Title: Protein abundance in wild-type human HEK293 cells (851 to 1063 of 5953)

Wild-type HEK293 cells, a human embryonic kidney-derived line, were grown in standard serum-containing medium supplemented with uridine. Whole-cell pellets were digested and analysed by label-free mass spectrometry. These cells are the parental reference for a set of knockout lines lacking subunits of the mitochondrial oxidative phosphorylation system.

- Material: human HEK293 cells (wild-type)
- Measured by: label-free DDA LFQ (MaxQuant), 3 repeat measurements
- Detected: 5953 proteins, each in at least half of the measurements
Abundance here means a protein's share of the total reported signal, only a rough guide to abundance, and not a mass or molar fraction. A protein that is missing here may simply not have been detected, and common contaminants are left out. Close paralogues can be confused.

Rank	Symbol	Protein	Amount (%)
851	PDAP1	28 kDa heat- and acid-stable phosphoprotein	0.019
852	B2M	Beta-2-microglobulin	0.019
853	HM13	Signal peptide peptidase	0.019
854	SNRPB2	U2 small nuclear ribonucleoprotein B''	0.019
855	RCC2	Protein RCC2	0.019
856	ACTR3	Actin-related protein 3	0.019
857	FSCN1	Fascin	0.019
858	NAXE	NAD(P)H-hydrate epimerase	0.019
859	AAAS	Aladin	0.019
860	LARS1	Leucine--tRNA ligase, cytoplasmic	0.019
861	QARS1	Glutamine--tRNA ligase	0.019
862	PSMC6	26S proteasome regulatory subunit 10B	0.019
863	LSM4	U6 snRNA-associated Sm-like protein LSm4	0.019
864	IARS1	Isoleucine--tRNA ligase, cytoplasmic	0.019
865	PSMD1	26S proteasome non-ATPase regulatory subunit 1	0.019
866	PSMD7	26S proteasome non-ATPase regulatory subunit 7	0.019
867	SMARCA5	SWI/SNF-related matrix-associated actin-dependent regulator of chromatin subfamily A member 5	0.019
868	HDLBP	Vigilin	0.019
869	MRPL37	Large ribosomal subunit protein mL37	0.019
870	FTSJ3	pre-rRNA 2'-O-ribose RNA methyltransferase FTSJ3	0.019
871	VAMP2	Vesicle-associated membrane protein 2	0.018
872	XPO1	Exportin-1	0.018
873	CKMT1A	Creatine kinase U-type, mitochondrial	0.018
874	COA3	Cytochrome c oxidase assembly factor 3 homolog, mitochondrial	0.018
875	FBLL1	RNA 2'-O-methyltransferase FBLL1	0.018
876	ALDH1B1	Aldehyde dehydrogenase X, mitochondrial	0.018
877	ALDH7A1	Alpha-aminoadipic semialdehyde dehydrogenase	0.018
878	GLRX5	Glutaredoxin-related protein 5, mitochondrial	0.018
879	FH	Fumarate hydratase, mitochondrial	0.018
880	HSD17B12	Very-long-chain 3-oxoacyl-CoA reductase	0.018
881	MRPL13	Large ribosomal subunit protein uL13m	0.018
882	NIPSNAP2	Protein NipSnap homolog 2	0.018
883	PSMB7	Proteasome subunit beta type-7	0.018
884	PSMD2	26S proteasome non-ATPase regulatory subunit 2	0.018
885	SNW1	SNW domain-containing protein 1	0.018
886	SF3B4	Splicing factor 3B subunit 4	0.018
887	PPT1	Palmitoyl-protein thioesterase 1	0.018
888	ANP32E	Acidic leucine-rich nuclear phosphoprotein 32 family member E	0.018
889	ERO1A	ERO1-like protein alpha	0.018
890	CDK13	Cyclin-dependent kinase 13	0.018
891	ADAR	Double-stranded RNA-specific adenosine deaminase	0.018
892	CCDC47	PAT complex subunit CCDC47	0.018
893	PES1	Pescadillo homolog	0.018
894	SUGP2	SURP and G-patch domain-containing protein 2	0.018
895	LOC400499	Vitellogenin domain-containing protein	0.018
896	UBA52	Ubiquitin-ribosomal protein eL40 fusion protein	0.018
897	TMED9	Transmembrane emp24 domain-containing protein 9	0.018
898	PLP2	Proteolipid protein 2	0.018
899	SMC3	Structural maintenance of chromosomes protein 3	0.018
900	POLDIP2	Polymerase delta-interacting protein 2	0.018
901	NDUFV2	NADH dehydrogenase [ubiquinone] flavoprotein 2, mitochondrial	0.018
902	DUT	Deoxyuridine 5'-triphosphate nucleotidohydrolase, mitochondrial	0.018
903	CHCHD2/CHCHD2P9	Coiled-coil-helix-coiled-coil-helix domain-containing protein 2	0.018
904	RPL30	Large ribosomal subunit protein eL30	0.018
905	CLIC4	Chloride intracellular channel protein 4	0.018
906	NAP1L4	Nucleosome assembly protein 1-like 4	0.018
907	SRRT	Serrate RNA effector molecule homolog	0.018
908	CUTA	Protein CutA	0.018
909	ATP6V1B2	V-type proton ATPase subunit B, brain isoform	0.018
910	PPM1G	Protein phosphatase 1G	0.018
911	TMEM205	Transmembrane protein 205	0.018
912	CISD1	CDGSH iron-sulfur domain-containing protein 1	0.018
913	PITRM1	Presequence protease, mitochondrial	0.018
914	HYOU1	Hypoxia up-regulated protein 1	0.018
915	VDAC3	Non-selective voltage-gated ion channel VDAC3	0.018
916	ACAA2	3-ketoacyl-CoA thiolase, mitochondrial	0.018
917	PPP5C	Serine/threonine-protein phosphatase 5	0.018
918	PEPD	Xaa-Pro dipeptidase	0.018
919	SON	Protein SON	0.018
920	PSMC1	26S proteasome regulatory subunit 4	0.018
921	EIF3L	Eukaryotic translation initiation factor 3 subunit L	0.018
922	HELLS	Lymphoid-specific helicase	0.018
923	EMC1	ER membrane protein complex subunit 1	0.018
924	CAPZA1	F-actin-capping protein subunit alpha-1	0.018
925	ADK	Adenosine kinase	0.018
926	FAM162A	Protein FAM162A	0.018
927	ACTN1	Alpha-actinin-1	0.018
928	RRP1	Ribosomal RNA processing protein 1 homolog A	0.018
929	HARS1	Histidine--tRNA ligase, cytoplasmic	0.017
930	HP1BP3	Heterochromatin protein 1-binding protein 3	0.017
931	PRMT1	Protein arginine N-methyltransferase 1	0.017
932	CNN3	Calponin-3	0.017
933	BLVRB	Flavin reductase (NADPH)	0.017
934	ESYT1	Extended synaptotagmin-1	0.017
935	PHF5A	PHD finger-like domain-containing protein 5A	0.017
936	LUC7L2	Putative RNA-binding protein Luc7-like 2	0.017
937	DNAJB11	DnaJ homolog subfamily B member 11	0.017
938	ME2	NAD-dependent malic enzyme, mitochondrial	0.017
939	PAFAH1B2	Platelet-activating factor acetylhydrolase IB subunit alpha2	0.017
940	EIF4E	Eukaryotic translation initiation factor 4E	0.017
941	AP2B1	AP-2 complex subunit beta	0.017
942	NDUFS2	NADH dehydrogenase [ubiquinone] iron-sulfur protein 2, mitochondrial	0.017
943	SMARCC2	SWI/SNF complex subunit SMARCC2	0.017
944	NUDT21	Cleavage and polyadenylation specificity factor subunit 5	0.017
945	AGPS	Alkyldihydroxyacetonephosphate synthase, peroxisomal	0.017
946	ARL8A	ADP-ribosylation factor-like protein 8A	0.017
947	PFKL	ATP-dependent 6-phosphofructokinase, liver type	0.017
948	USP14	Ubiquitin carboxyl-terminal hydrolase 14	0.017
949	SYNE1	Nesprin-1	0.017
950	SRM	Spermidine synthase	0.017
951	CDC5L	Cell division cycle 5-like protein	0.017
952	RRP1B	Ribosomal RNA processing protein 1 homolog B	0.017
953	GAR1	H/ACA ribonucleoprotein complex subunit 1	0.017
954	BAG2	BAG family molecular chaperone regulator 2	0.017
955	TIMM8B	Mitochondrial import inner membrane translocase subunit Tim8 B	0.017
956	NDUFB7	NADH dehydrogenase [ubiquinone] 1 beta subcomplex subunit 7	0.017
957	FLNB	Filamin-B	0.017
958	PSMD4	26S proteasome non-ATPase regulatory subunit 4	0.017
959	IGF2BP3	Insulin-like growth factor 2 mRNA-binding protein 3	0.017
960	FARSB	Phenylalanine--tRNA ligase beta subunit	0.017
961	ADSL	Adenylosuccinate lyase	0.017
962	ATP5MF	ATP synthase F(0) complex subunit f, mitochondrial	0.017
963	EPB41L3	Band 4.1-like protein 3	0.017
964	LUC7L3	Luc7-like protein 3	0.017
965	EDF1	Endothelial differentiation-related factor 1	0.017
966	LAMP1	Lysosome-associated membrane glycoprotein 1	0.017
967	NPC2	NPC intracellular cholesterol transporter 2	0.017
968	CLPP	ATP-dependent Clp protease proteolytic subunit, mitochondrial	0.017
969	GIT1	ARF GTPase-activating protein GIT1	0.017
970	NDUFAF4	NADH dehydrogenase [ubiquinone] 1 alpha subcomplex assembly factor 4	0.017
971	API5	Apoptosis inhibitor 5	0.017
972	GCN1	Stalled ribosome sensor GCN1	0.017
973	CD99	CD99 antigen	0.016
974	RNH1	Ribonuclease inhibitor	0.016
975	RARS1	Arginine--tRNA ligase, cytoplasmic	0.016
976	EIF3J	Eukaryotic translation initiation factor 3 subunit J	0.016
977	MOGS	Mannosyl-oligosaccharide glucosidase	0.016
978	SRRM1	Serine/arginine repetitive matrix protein 1	0.016
979	PFDN5	Prefoldin subunit 5	0.016
980	HINT2	Adenosine 5'-monophosphoramidase HINT2	0.016
981	TBL3	Transducin beta-like protein 3	0.016
982	PGRMC2	Membrane-associated progesterone receptor component 2	0.016
983	TXN2	Thioredoxin, mitochondrial	0.016
984	PIN1	Peptidyl-prolyl cis-trans isomerase NIMA-interacting 1	0.016
985	H2AC6/H2AC25/H2AC4	Histone H2A type 1-C	0.016
986	SNRPB/SNRPN	Small nuclear ribonucleoprotein-associated proteins B and B'	0.016
987	ENO2	Gamma-enolase	0.016
988	PGAM5	Serine/threonine-protein phosphatase PGAM5, mitochondrial	0.016
989	PPP1CB	Serine/threonine-protein phosphatase PP1-beta catalytic subunit	0.016
990	NOC3L	Nucleolar complex protein 3 homolog	0.016
991	SEPTIN2	Septin-2	0.016
992	HMGN2	Non-histone chromosomal protein HMG-17	0.016
993	VPS35	Vacuolar protein sorting-associated protein 35	0.016
994	CAPZA2	F-actin-capping protein subunit alpha-2	0.016
995	MRPL38	Large ribosomal subunit protein mL38	0.016
996	VPS29	Vacuolar protein sorting-associated protein 29	0.016
997	NOC2L	Nucleolar complex protein 2 homolog	0.016
998	RAB9A	Ras-related protein Rab-9A	0.016
999	MT-ATP6	ATP synthase F(0) complex subunit a	0.016
1000	HDGFL2	Hepatoma-derived growth factor-related protein 2	0.016
1001	RAB10	Ras-related protein Rab-10	0.016
1002	PSMD3	26S proteasome non-ATPase regulatory subunit 3	0.016
1003	UBTF	Nucleolar transcription factor 1	0.016
1004	DDX47	Probable ATP-dependent RNA helicase DDX47	0.016
1005	IPO7	Importin-7	0.016
1006	PSME1	Proteasome activator complex subunit 1	0.016
1007	PCBD1	Pterin-4-alpha-carbinolamine dehydratase	0.016
1008	RRP15	RRP15-like protein	0.016
1009	VTA1	Vacuolar protein sorting-associated protein VTA1 homolog	0.016
1010	DNAJC7	DnaJ homolog subfamily C member 7	0.016
1011	PITPNB	Phosphatidylinositol transfer protein beta isoform	0.016
1012	MPST	3-mercaptopyruvate sulfurtransferase	0.016
1013	KRR1	KRR1 small subunit processome component homolog	0.016
1014	LAMTOR5	Ragulator complex protein LAMTOR5	0.016
1015	CLIP1	CAP-Gly domain-containing linker protein 1	0.016
1016	UQCRQ	Cytochrome b-c1 complex subunit 8	0.016
1017	IARS2	Isoleucine--tRNA ligase, mitochondrial	0.016
1018	TOMM70	Mitochondrial import receptor subunit TOM70	0.016
1019	RTRAF	RNA transcription, translation and transport factor protein	0.016
1020	MANF	Mesencephalic astrocyte-derived neurotrophic factor	0.016
1021	PRPF40A	Pre-mRNA-processing factor 40 homolog A	0.016
1022	AKR1A1	Aldo-keto reductase family 1 member A1	0.016
1023	RPA2	Replication protein A 32 kDa subunit	0.015
1024	VAT1	Synaptic vesicle membrane protein VAT-1 homolog	0.015
1025	DARS2	Aspartate--tRNA ligase, mitochondrial	0.015
1026	NDUFV1	NADH dehydrogenase [ubiquinone] flavoprotein 1, mitochondrial	0.015
1027	NDUFB11	NADH dehydrogenase [ubiquinone] 1 beta subcomplex subunit 11, mitochondrial	0.015
1028	SEPTIN7	Septin-7	0.015
1029	CPSF2	Cleavage and polyadenylation specificity factor subunit 2	0.015
1030	NNT	NAD(P) transhydrogenase, mitochondrial	0.015
1031	PSMB4	Proteasome subunit beta type-4	0.015
1032	NEDD8	Ubiquitin-like protein NEDD8	0.015
1033	ATAD3B	ATPase family AAA domain-containing protein 3B	0.015
1034	DNAJA2	DnaJ homolog subfamily A member 2	0.015
1035	SEC22B	Vesicle-trafficking protein SEC22b	0.015
1036	CTPS1	CTP synthase 1	0.015
1037	SRSF11	Serine/arginine-rich splicing factor 11	0.015
1038	XRN2	5'-3' exoribonuclease 2	0.015
1039	ACTL6A	Actin-like protein 6A	0.015
1040	WDR12	Ribosome biogenesis protein WDR12	0.015
1041	SAP18	Histone deacetylase complex subunit SAP18	0.015
1042	BID	BH3-interacting domain death agonist	0.015
1043	AARS1	Alanine--tRNA ligase, cytoplasmic	0.015
1044	TACO1	Translational activator of cytochrome c oxidase 1	0.015
1045	JPT2	Jupiter microtubule associated homolog 2	0.015
1046	GGH	Gamma-glutamyl hydrolase	0.015
1047	MPHOSPH10	U3 small nucleolar ribonucleoprotein protein MPP10	0.015
1048	PFKP	ATP-dependent 6-phosphofructokinase, platelet type	0.015
1049	GNAS	Guanine nucleotide-binding protein G(s) subunit alpha isoforms XLas	0.015
1050	GLS	Glutaminase kidney isoform, mitochondrial	0.015
1051	GMPS	GMP synthase [glutamine-hydrolyzing]	0.015
1052	WDR36	WD repeat-containing protein 36	0.015
1053	STX7	Syntaxin-7	0.015
1054	ACADSB	Short/branched chain specific acyl-CoA dehydrogenase, mitochondrial	0.015
1055	ARL6IP5	PRA1 family protein 3	0.015
1056	FLOT2	Flotillin-2	0.015
1057	MESD	LRP chaperone MESD	0.015
1058	DYNLRB1	Dynein light chain roadblock-type 1	0.015
1059	MRPS35	Small ribosomal subunit protein mS35	0.015
1060	CADM1	Cell adhesion molecule 1	0.015
1061	HAT1	Histone acetyltransferase type B catalytic subunit	0.015
1062	HMGCS1	Hydroxymethylglutaryl-CoA synthase, cytoplasmic	0.015
1063	EIF3D	Eukaryotic translation initiation factor 3 subunit D	0.015